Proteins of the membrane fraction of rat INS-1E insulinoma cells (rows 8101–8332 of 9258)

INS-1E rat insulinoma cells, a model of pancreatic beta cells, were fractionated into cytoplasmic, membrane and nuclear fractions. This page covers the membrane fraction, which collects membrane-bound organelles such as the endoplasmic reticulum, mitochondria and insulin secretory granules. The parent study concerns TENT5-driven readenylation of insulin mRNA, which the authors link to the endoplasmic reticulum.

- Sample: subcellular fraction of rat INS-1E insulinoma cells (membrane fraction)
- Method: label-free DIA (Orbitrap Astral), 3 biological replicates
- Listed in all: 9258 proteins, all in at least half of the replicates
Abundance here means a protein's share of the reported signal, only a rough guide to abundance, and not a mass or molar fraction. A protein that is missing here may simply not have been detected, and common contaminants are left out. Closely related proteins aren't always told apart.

8101. Kpna5; 1.1 ppm
8102. Zdhhc23; 1.1 ppm
8103. Clk4; 1.1 ppm
8104. Ikzf5; 1.1 ppm
8105. Zswim6; 1.1 ppm
8106. Gfod2; 1.1 ppm
8107. Tfpi; 1.1 ppm
8108. Ddt; 1.1 ppm
8109. Nicn1; 1.1 ppm
8110. Rnf113a2; 1.1 ppm
8111. Smim10l1; 1.1 ppm
8112. Ciao3; 1.1 ppm
8113. Mysm1; 1.1 ppm
8114. Map3k2; 1.1 ppm
8115. Leprot; 1.1 ppm
8116. Zcchc2; 1.1 ppm
8117. Zcchc14; 1.1 ppm
8118. Ag2; 1.1 ppm
8119. Megf8; 1.1 ppm
8120. A0ABK0LCT6, SH3 domain-binding glutamic acid-rich-like protein 1; 1.1 ppm
8121. Mfsd2a; 1.1 ppm
8122. Arl4c; 1.1 ppm
8123. Lrrtm1; 1.1 ppm
8124. Prkca; 1.1 ppm
8125. Setd6; 1.1 ppm
8126. Syngr3; 1.1 ppm
8127. Zrsr2-ps1; 1.1 ppm
8128. Chpf; 1.1 ppm
8129. Cdpf1; 1.1 ppm
8130. Fam219a; 1.1 ppm
8131. Cenpm; 1.1 ppm
8132. Cep57; 1.1 ppm
8133. Gabrg2; 1.1 ppm
8134. Shpk; 1.1 ppm
8135. Sh3yl1; 1.1 ppm
8136. Rnaseh2a; 1.1 ppm
8137. Ap1ar; 1.1 ppm
8138. Prickle2; 1.1 ppm
8139. Polr3g; 1.1 ppm
8140. Dph1; 1.1 ppm
8141. Znf709l; 1.1 ppm
8142. P3h3; 1.1 ppm
8143. ENSRNOG00000066838; 1.1 ppm
8144. Krba1; 1.1 ppm
8145. Adck1; 1.1 ppm
8146. Jak2; 1.1 ppm
8147. Mfap3; 1.1 ppm
8148. Ermap; 1 ppm
8149. Srgap3; 1 ppm
8150. Gng10; 1 ppm
8151. Znf335; 1 ppm
8152. Zbtb8a; 1 ppm
8153. E2f6; 1 ppm
8154. Kctd20; 1 ppm
8155. Atg14; 1 ppm
8156. Eif5a2; 1 ppm
8157. Amdhd2; 1 ppm
8158. Hpgd; 1 ppm
8159. Wdr31; 1 ppm
8160. Zfp653; 1 ppm
8161. Alad; 1 ppm
8162. Ablim1; 1 ppm
8163. Foxn2; 1 ppm
8164. Apip; 1 ppm
8165. Gpalpp1; 1 ppm
8166. Trim13; 1 ppm
8167. Slc9a9; 1 ppm
8168. Tpbg; 1 ppm
8169. Nrsn2; 1 ppm
8170. Acd; 1 ppm
8171. Rabggta; 1 ppm
8172. Ankrd13c; 1 ppm
8173. Tulp3; 1 ppm
8174. Ercc6l; 1 ppm
8175. Srd5a1; 1 ppm
8176. Rbm41; 1 ppm
8177. Anks6; 1 ppm
8178. Mob2; 1 ppm
8179. Mex3c; 1 ppm
8180. Tbpl1; 1 ppm
8181. Cks2; 1 ppm
8182. AABR07022144.1; 1 ppm
8183. Rtn4rl2; 1 ppm
8184. Flrt2; 1 ppm
8185. Rbbp8; 1 ppm
8186. Wdr54; 1 ppm
8187. LOC103690393; 1 ppm
8188. Slc26a6; 1 ppm
8189. Klhdc3; 1 ppm
8190. Rtl5; 1 ppm
8191. Taf1c; 1 ppm
8192. Trim67; 1 ppm
8193. Zfp933; 1 ppm
8194. Fan1; 1 ppm
8195. Tet2; 0.99 ppm
8196. Scrn3; 0.99 ppm
8197. Haus3; 0.99 ppm
8198. Kndc1; 0.99 ppm
8199. Slc16a14; 0.99 ppm
8200. Adamts3; 0.99 ppm
8201. Zfyve19; 0.99 ppm
8202. Ncoa4; 0.98 ppm
8203. Sulf2; 0.98 ppm
8204. Arhgap39; 0.98 ppm
8205. Plppr2; 0.98 ppm
8206. Ftsj1; 0.98 ppm
8207. Fez2; 0.98 ppm
8208. Acbd6; 0.98 ppm
8209. Spag7; 0.98 ppm
8210. Zfp710; 0.98 ppm
8211. Nek8; 0.97 ppm
8212. Ntm; 0.97 ppm
8213. Rhbdl3; 0.97 ppm
8214. Ston2; 0.97 ppm
8215. Cbl; 0.97 ppm
8216. Pdcd2l; 0.97 ppm
8217. Kiaa0319; 0.97 ppm
8218. Tfap4; 0.97 ppm
8219. Sfxn5; 0.97 ppm
8220. Sergef; 0.96 ppm
8221. Zfp239l1; 0.96 ppm
8222. Fam89b; 0.96 ppm
8223. Abtb1; 0.96 ppm
8224. Antxr2; 0.96 ppm
8225. Cln5; 0.96 ppm
8226. Pter; 0.96 ppm
8227. Zfp347; 0.96 ppm
8228. Syne4; 0.95 ppm
8229. Rgs10; 0.95 ppm
8230. Limk1; 0.95 ppm
8231. Edn1; 0.95 ppm
8232. Mettl2; 0.95 ppm
8233. Rwdd2b; 0.95 ppm
8234. LOC120097510; 0.95 ppm
8235. Aopep; 0.95 ppm
8236. Ksr1; 0.95 ppm
8237. Mfsd13a; 0.94 ppm
8238. Akirin2; 0.94 ppm
8239. Slc26a11; 0.94 ppm
8240. Slc39a13; 0.94 ppm
8241. Eif4e3; 0.94 ppm
8242. Mettl25b; 0.94 ppm
8243. Sema3c; 0.94 ppm
8244. Usp53; 0.93 ppm
8245. Nr2f1; 0.93 ppm
8246. Adgrb1; 0.93 ppm
8247. Zbtb43; 0.93 ppm
8248. Prr11; 0.93 ppm
8249. Fastk; 0.93 ppm
8250. Mcm8; 0.93 ppm
8251. LOC102548286; 0.93 ppm
8252. Kcnj2; 0.93 ppm
8253. Zfp955a; 0.92 ppm
8254. Fndc10; 0.92 ppm
8255. Mier3; 0.92 ppm
8256. Zfp180; 0.92 ppm
8257. Dcun1d2; 0.92 ppm
8258. Cep112; 0.92 ppm
8259. Zfp263; 0.92 ppm
8260. Nagpa; 0.92 ppm
8261. Trim21; 0.91 ppm
8262. Zfhx2; 0.91 ppm
8263. Nfkbib; 0.91 ppm
8264. Prok2; 0.91 ppm
8265. Q66H33, Uncharacterized protein C3orf38 homolog; 0.91 ppm
8266. Clk2; 0.91 ppm
8267. Icam5; 0.91 ppm
8268. Fcsk; 0.91 ppm
8269. Ppp1r13l; 0.91 ppm
8270. Pdlim4; 0.9 ppm
8271. Polr3h; 0.9 ppm
8272. Haus2; 0.9 ppm
8273. Abl2; 0.9 ppm
8274. Rps6ka2; 0.89 ppm
8275. Plekhd1; 0.89 ppm
8276. Cdc34; 0.89 ppm
8277. Dok1; 0.89 ppm
8278. Gab2; 0.89 ppm
8279. Sytl5; 0.89 ppm
8280. Neu3; 0.89 ppm
8281. Plekhm3; 0.89 ppm
8282. Rmi1; 0.88 ppm
8283. Pdzrn3; 0.88 ppm
8284. Pank3; 0.88 ppm
8285. Fjx1; 0.88 ppm
8286. Tube1; 0.88 ppm
8287. Gipc1; 0.88 ppm
8288. Ikzf2; 0.88 ppm
8289. Fam110a; 0.88 ppm
8290. Ubr7; 0.87 ppm
8291. Cdkl2; 0.87 ppm
8292. Arhgap26; 0.87 ppm
8293. Iqsec2; 0.87 ppm
8294. Zfp709; 0.87 ppm
8295. Shb; 0.86 ppm
8296. Inafm2; 0.86 ppm
8297. Eme1; 0.86 ppm
8298. Mis12; 0.86 ppm
8299. Gem; 0.86 ppm
8300. Tgm2; 0.86 ppm
8301. Tmem50b; 0.86 ppm
8302. Sgtb; 0.86 ppm
8303. Zmiz2; 0.86 ppm
8304. Metrnl; 0.85 ppm
8305. Deaf1; 0.85 ppm
8306. Lins1; 0.85 ppm
8307. Chsy1; 0.85 ppm
8308. Cep89; 0.85 ppm
8309. St8sia2; 0.85 ppm
8310. Pard6g; 0.85 ppm
8311. Chek1; 0.85 ppm
8312. Ttc4; 0.85 ppm
8313. Slc20a1; 0.84 ppm
8314. Zc3h12c; 0.84 ppm
8315. Oscp1; 0.84 ppm
8316. Cdc45; 0.83 ppm
8317. Sox9; 0.83 ppm
8318. Ppp2r3c; 0.83 ppm
8319. Alpl; 0.83 ppm
8320. Cpeb1; 0.83 ppm
8321. Bhlha15; 0.83 ppm
8322. Gabbr1; 0.83 ppm
8323. Lrrc24; 0.83 ppm
8324. Etv3; 0.83 ppm
8325. Ralgps1; 0.83 ppm
8326. Abcb1b; 0.82 ppm
8327. Klhdc4; 0.82 ppm
8328. Det1; 0.82 ppm
8329. Prkab2; 0.82 ppm
8330. Snapc2; 0.82 ppm
8331. Kiaa0586; 0.82 ppm
8332. Rnf6; 0.82 ppm